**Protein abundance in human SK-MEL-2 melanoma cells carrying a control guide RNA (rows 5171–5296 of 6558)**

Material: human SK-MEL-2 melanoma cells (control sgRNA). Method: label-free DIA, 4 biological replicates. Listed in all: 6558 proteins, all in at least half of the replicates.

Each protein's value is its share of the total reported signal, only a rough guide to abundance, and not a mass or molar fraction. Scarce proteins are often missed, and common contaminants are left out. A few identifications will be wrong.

BTN2A1 (Butyrophilin subfamily 2 member A1): 10 ppm; PXK (PX domain-containing protein kinase-like protein): 10 ppm; AGFG2 (Arf-GAP domain and FG repeat-containing protein 2): 10 ppm; CMTR2 (Cap-specific mRNA (nucleoside-2'-O-)-methyltransferase 2): 10 ppm; SHROOM1 (Protein Shroom1): 10 ppm; SRSF4 (Serine/arginine-rich splicing factor 4): 10 ppm; RPP40 (Ribonuclease P protein subunit p40): 10 ppm; GPATCH2 (G patch domain-containing protein 2): 10 ppm; GOSR1 (Golgi SNAP receptor complex member 1): 10 ppm; ACTR5 (Actin-related protein 5): 10 ppm; DNAJC30 (DnaJ homolog subfamily C member 30, mitochondrial): 10 ppm; SMG6 (Telomerase-binding protein EST1A): 10 ppm; TRIM47 (E3 ubiquitin-protein ligase TRIM47): 10 ppm; CDC37L1 (Hsp90 co-chaperone Cdc37-like 1): 10 ppm; CCSER2 (Serine-rich coiled-coil domain-containing protein 2): 10 ppm; SOX13 (Transcription factor SOX-13): 10 ppm; AGPAT3 (1-acyl-sn-glycerol-3-phosphate acyltransferase gamma): 10 ppm; RHOBTB3 (Rho-related BTB domain-containing protein 3): 10 ppm; POLR2I (DNA-directed RNA polymerase II subunit RPB9): 10 ppm; TEFM (Transcription elongation factor, mitochondrial): 10 ppm; RNF10 (E3 ubiquitin-protein ligase RNF10): 10 ppm; SLC52A2 (Solute carrier family 52, riboflavin transporter, member 2): 10 ppm; IQCB1 (IQ calmodulin-binding motif-containing protein 1): 10 ppm; RALGAPB (Ral GTPase-activating protein subunit beta): 10 ppm; HPGD (15-hydroxyprostaglandin dehydrogenase [NAD(+)]): 10 ppm; WDSUB1 (WD repeat, SAM and U-box domain-containing protein 1): 10 ppm; MAP4K3 (Mitogen-activated protein kinase kinase kinase kinase 3): 10 ppm; XXYLT1 (Xyloside xylosyltransferase 1): 10 ppm; WWTR1 (WW domain-containing transcription regulator protein 1): 10 ppm.
ZDHHC5 (Palmitoyltransferase ZDHHC5): 10 ppm; CEP44 (Centrosomal protein of 44 kDa): 10 ppm; MND1 (Meiotic nuclear division protein 1 homolog): 10 ppm; TMEM263 (Transmembrane protein 263): 10 ppm; TADA3 (Transcriptional adapter 3): 10 ppm; CCNB2 (G2/mitotic-specific cyclin-B2): 10 ppm; MIB1 (E3 ubiquitin-protein ligase MIB1): 9.9 ppm; MTMR1 (Phosphatidylinositol-3-phosphate phosphatase MTMR1): 9.9 ppm; DOCK9 (Dedicator of cytokinesis protein 9): 9.9 ppm; FAM83D (Protein FAM83D): 9.9 ppm; ZMYM4 (Zinc finger MYM-type protein 4): 9.9 ppm; NKAP (NF-kappa-B-activating protein): 9.9 ppm; ANKLE2 (Ankyrin repeat and LEM domain-containing protein 2): 9.9 ppm; CEACAM1 (Cell adhesion molecule CEACAM1): 9.9 ppm; DAPK3 (Death-associated protein kinase 3): 9.9 ppm; PIAS2 (E3 SUMO-protein ligase PIAS2): 9.9 ppm; H1-1 (Histone H1.1): 9.9 ppm; ARAF (Serine/threonine-protein kinase A-Raf): 9.9 ppm; HSPA12A (Heat shock 70 kDa protein 12A): 9.9 ppm; MRGBP (MRG/MORF4L-binding protein): 9.9 ppm; APAF1 (Apoptotic protease-activating factor 1): 9.9 ppm; CEP76 (Centrosomal protein of 76 kDa): 9.8 ppm; TERF2 (Telomeric repeat-binding factor 2): 9.8 ppm; SLC7A11 (Cystine/glutamate transporter): 9.8 ppm; SLC49A4 (Solute carrier family 49 member 4): 9.8 ppm; VPS37A (Vacuolar protein sorting-associated protein 37A): 9.8 ppm; PPP2R3A (Serine/threonine-protein phosphatase 2A regulatory subunit B'' subunit alpha): 9.8 ppm; TYR (Tyrosinase): 9.8 ppm; OSBPL2 (Oxysterol-binding protein-related protein 2): 9.8 ppm.
TIPIN (TIMELESS-interacting protein): 9.8 ppm; CHST14 (Carbohydrate sulfotransferase 14): 9.8 ppm; DYRK1A (Dual specificity tyrosine-phosphorylation-regulated kinase 1A): 9.8 ppm; EXOG (Nuclease EXOG, mitochondrial): 9.8 ppm; FPGS (Folylpolyglutamate synthase, mitochondrial): 9.8 ppm; DOCK1 (Dedicator of cytokinesis protein 1): 9.7 ppm; CHPF (Chondroitin sulfate synthase 2): 9.7 ppm; AIDA (Axin interactor, dorsalization-associated protein): 9.7 ppm; AKTIP (AKT-interacting protein): 9.7 ppm; PAXIP1 (PAX-interacting protein 1): 9.7 ppm; PDE8A (High affinity cAMP-specific and IBMX-insensitive 3',5'-cyclic phosphodiesterase 8A): 9.7 ppm; RAB43 (Ras-related protein Rab-43): 9.7 ppm; RAD54B (DNA repair and recombination protein RAD54B): 9.7 ppm; OAS1 (2'-5'-oligoadenylate synthase 1): 9.7 ppm; BARGIN/SH3BP1 (Bargin): 9.7 ppm; SQLE (Squalene monooxygenase): 9.7 ppm; CTNNAL1 (Alpha-catulin): 9.7 ppm; CACUL1 (CDK2-associated and cullin domain-containing protein 1): 9.6 ppm; INTS5 (Integrator complex subunit 5): 9.6 ppm; XPA (DNA repair protein complementing XP-A cells): 9.6 ppm; POLR1H (DNA-directed RNA polymerase I subunit RPA12): 9.6 ppm; WDR70 (WD repeat-containing protein 70): 9.6 ppm; PJA2 (E3 ubiquitin-protein ligase Praja-2): 9.6 ppm; ANK2/ANK3 (Ankyrin-2): 9.6 ppm; IFNGR1 (Interferon gamma receptor 1): 9.6 ppm; SIRT6 (NAD-dependent protein deacylase sirtuin-6): 9.6 ppm; LYN (Tyrosine-protein kinase Lyn): 9.6 ppm; TPRN (Taperin): 9.6 ppm; PKIG (cAMP-dependent protein kinase inhibitor gamma): 9.6 ppm.
KCTD1 (BTB/POZ domain-containing protein KCTD1): 9.5 ppm; PNPLA2 (Patatin-like phospholipase domain-containing protein 2): 9.5 ppm; C2orf69 (Mitochondrial protein C2orf69): 9.5 ppm; CEP250 (Centrosome-associated protein CEP250): 9.5 ppm; KATNAL1 (Katanin p60 ATPase-containing subunit A-like 1): 9.5 ppm; METTL26 (Methyltransferase-like 26): 9.5 ppm; LAMB2 (Laminin subunit beta-2): 9.5 ppm; PREPL (Prolyl endopeptidase-like): 9.5 ppm; EXD2 (Exonuclease 3'-5' domain-containing protein 2): 9.4 ppm; DMD (Dystrophin): 9.4 ppm; CASP7 (Caspase-7): 9.4 ppm; SGK3 (Serine/threonine-protein kinase Sgk3): 9.4 ppm; SMARCAL1 (SWI/SNF-related matrix-associated actin-dependent regulator of chromatin subfamily A-like protein 1): 9.4 ppm; POLR3H (DNA-directed RNA polymerase III subunit RPC8): 9.4 ppm; TFPT (TCF3 fusion partner): 9.4 ppm; EMP3 (Epithelial membrane protein 3): 9.4 ppm, found in 3 of 4; KLHL7 (Kelch-like protein 7): 9.4 ppm; SMUG1 (Single-strand selective monofunctional uracil DNA glycosylase): 9.4 ppm; PHACTR4 (Phosphatase and actin regulator 4): 9.4 ppm; SELENOF (Selenoprotein F): 9.4 ppm; ULK3 (Serine/threonine-protein kinase ULK3): 9.4 ppm; TMED3 (Transmembrane emp24 domain-containing protein 3): 9.4 ppm; STAT5B (Signal transducer and activator of transcription 5B): 9.3 ppm; DNAJB2 (DnaJ homolog subfamily B member 2): 9.3 ppm; ZWINT (Outer kinetochore KNL1 complex subunit ZWINT): 9.3 ppm; RPUSD4 (Pseudouridylate synthase RPUSD4, mitochondrial): 9.3 ppm; PKD2 (Polycystin-2): 9.3 ppm; BTN3A3/BTN3A1/BTN3A2 (Butyrophilin subfamily 3 member A3): 9.3 ppm; SYNE1/SYNE2 (Nesprin-1): 9.3 ppm.
NDUFAF1 (Complex I intermediate-associated protein 30, mitochondrial): 9.3 ppm, found in 3 of 4; MYORG (Myogenesis-regulating glycosidase): 9.3 ppm; INO80C (INO80 complex subunit C): 9.3 ppm; UBA52 (Ubiquitin-ribosomal protein eL40 fusion protein): 9.3 ppm; GARRE1 (Granule associated Rac and RHOG effector protein 1): 9.3 ppm; SLC30A5 (Proton-coupled zinc antiporter SLC30A5): 9.3 ppm; EXT2 (Exostosin-2): 9.2 ppm; KDM2B (Lysine-specific demethylase 2B): 9.2 ppm, found in 3 of 4; CLSPN (Claspin): 9.2 ppm; HEATR6 (HEAT repeat-containing protein 6): 9.2 ppm.